Title: PE 17:0_18:2

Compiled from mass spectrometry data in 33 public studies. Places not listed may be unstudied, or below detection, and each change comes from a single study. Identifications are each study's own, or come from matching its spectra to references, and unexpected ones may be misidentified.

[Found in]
* liver (Mus musculus): 5 studies
* blood plasma (Mus musculus): 3 studies
* left ventricle (Homo sapiens): 2 studies
* bulb (Allium sativum): 1 study
* skeletal muscle (Danio rerio): 1 study
* fruit (Fragaria x ananassa): 1 study
* whole body (Haemonchus contortus): 1 study
* tongue (Homo sapiens): 1 study
* subcutaneous adipose tissue (Homo sapiens): 1 study
* visceral adipose tissue (Homo sapiens): 1 study
* blood plasma (Homo sapiens): 1 study
* MCF-7 cells (Homo sapiens): 1 study
* T-47D cells (Homo sapiens): 1 study
* A549 cells (Homo sapiens): 1 study
* blood (Homo sapiens): 1 study
* Hep3B cells (Homo sapiens): 1 study
* HT-1080 cells (Homo sapiens): 1 study
* leaf (Lactuca sativa): 1 study
* fruit (Malus domestica): 1 study
* adrenal gland (Mus musculus): 1 study
* brown adipose tissue (Mus musculus): 1 study
* kidney (Mus musculus): 1 study
* skeletal muscle (Mus musculus): 1 study
* small intestine (Mus musculus): 1 study
* testis (Mus musculus): 1 study
* white adipose tissue (Mus musculus): 1 study
* heart (Mus musculus): 1 study
* bone marrow-derived macrophages (Mus musculus): 1 study
* lung airways (Mus musculus): 1 study
* adipose tissue (Mus musculus): 1 study
* inguinal adipose tissue (Mus musculus): 1 study
* perigonadal adipose tissue (Mus musculus): 1 study
* heart ventricle (Mus musculus): 1 study
* liver tumor (Mus musculus): 1 study
* CD8+ T cells (Mus musculus): 1 study
* cultured cells (Mycoplasma mycoides): 1 study
* spleen (Myotis lucifugus): 1 study
* spleen (Myotis lucifugus with Pseudogymnoascus destructans): 1 study
* leaf (Ocimum basilicum): 1 study
* kidney (Rattus norvegicus): 1 study
* liver (Rattus norvegicus): 1 study
* brown adipose tissue (Rattus norvegicus): 1 study

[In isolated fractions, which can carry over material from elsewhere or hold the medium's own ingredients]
* skeletal muscle, mitochondria (Homo sapiens): 1 study
* heart, mitochondria (Mus musculus): 1 study
* kidney cortex, mitochondria (Rattus norvegicus): 1 study

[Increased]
* streptozotocin-induced diabetes (16 weeks) vs non-diabetic vehicle — blood plasma of adult male FVB/NJ mice — 2× (n=6)
* TLR7 ligand (48 h) vs untreated — bone marrow-derived macrophages from male C57BL/6J mice — quantified only in TLR7 (n=4)
* TLR9 ligand (48 h) vs untreated — bone marrow-derived macrophages from male C57BL/6J mice — quantified only in TLR9 (n=4)
* TLR2 ligand (48 h) vs no ligand, both preloaded with acetylated LDL — bone marrow-derived macrophages from male C57BL/6J mice — 1.7× (n=4)
* TLR3 ligand (48 h) vs no ligand, both preloaded with acetylated LDL — bone marrow-derived macrophages from male C57BL/6J mice — 1.6× (n=4); this study has 2 more such comparisons
* TLR2 ligand (24 h) vs untreated — bone marrow-derived macrophages differentiated in culture from C57BL/6J mice — 1.8× (n=4)
* TLR4 ligand (24 h) vs untreated — bone marrow-derived macrophages differentiated in culture from C57BL/6J mice — 1.8× (n=4)
* TLR7 ligand (24 h) vs untreated — bone marrow-derived macrophages differentiated in culture from C57BL/6J mice — 2.4× (n=4)
* TLR9 ligand (24 h) vs untreated — bone marrow-derived macrophages differentiated in culture from C57BL/6J mice — 2.3× (n=4); this study has 4 more such comparisons
* TLR2 ligand (48 h) vs untreated — bone marrow-derived macrophages from C57BL/6J mice — 2.9× (n=4)
* TLR3 ligand (48 h) vs untreated — bone marrow-derived macrophages from C57BL/6J mice — 1.6× (n=4)
* TLR4 ligand (48 h) vs untreated — bone marrow-derived macrophages from C57BL/6J mice — 3.7× (n=4)
* TLR7 ligand (48 h) vs untreated — bone marrow-derived macrophages from C57BL/6J mice — 3.2× (n=4); this study has 2 more such comparisons
* dilated cardiomyopathy vs non-transgenic, both on standard chow — ventricles of 26-week-old female mice — 1.5× (n=8)
* dilated cardiomyopathy vs non-transgenic, both on standard chow — ventricles of 26-week-old male mice — 1.7× (n=7)
* Fads2 knockout vs wild type — kidney of 8-10 week old male C57BL/6J mice — 2× (n=3)
* 8 weeks of endurance training vs sedentary control — liver of adult male F344 rats — 1.6× (n=5)
* Fads2 knockout vs wild type — skeletal muscle of 8-10 week old male C57BL/6J mice — 2.1× (n=3)
* palbociclib (200 nM, 7 days) vs DMSO — human T-47D breast cancer cells — 2× (n=4)
* giredestrant plus palbociclib (7 days) vs DMSO — human T-47D breast cancer cells — 1.6× (n=4)
* Fads2 knockout vs wild type — testis of 8-10 week old male C57BL/6J mice — 5.8× (n=3)

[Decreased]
* lauric acid-rich diet vs normal chow, both with vehicle — plasma of female mice with experimental autoimmune encephalomyelitis — 3.2× (n=9)
* alkylglycerol diet vs standard chow, in dilated cardiomyopathy — blood plasma of 26-week-old female mice — 2.2× (n=7)
* alkylglycerol diet vs standard chow, in dilated cardiomyopathy — blood plasma of 26-week-old male mice — 2.1× (n=8)
* G6pd knockout vs G6pd control — activated splenic naive CD8+ T cells from male C57BL/6J mice, cultured with anti-CD3, anti-CD28 and IL-2 for 24 h — 10× (n=3)

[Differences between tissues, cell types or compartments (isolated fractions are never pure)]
* visceral vs subcutaneous adipose tissue, obese — Homo sapiens — 2.4× higher (n=6)